**Caftaric acid**

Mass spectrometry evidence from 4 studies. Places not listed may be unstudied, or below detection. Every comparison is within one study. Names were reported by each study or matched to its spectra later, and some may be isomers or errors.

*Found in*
plant tissue (Aconitum carmichaelii) | 1 study
plant tissue (Cercis glabra) | 1 study
plant tissue (Clematis chinensis) | 1 study
intestinal lumen (Homo sapiens) | 1 study
plant tissue (Persicaria chinensis) | 1 study
several tissues (Pterocarpus macrocarpus) | 1 study
mixed tissues (Sagittaria trifolia) | 1 study
plant tissue (Tamarindus indica) | 1 study
red wine (Vitis vinifera) | 1 study
shoot (Zea mays) | 1 study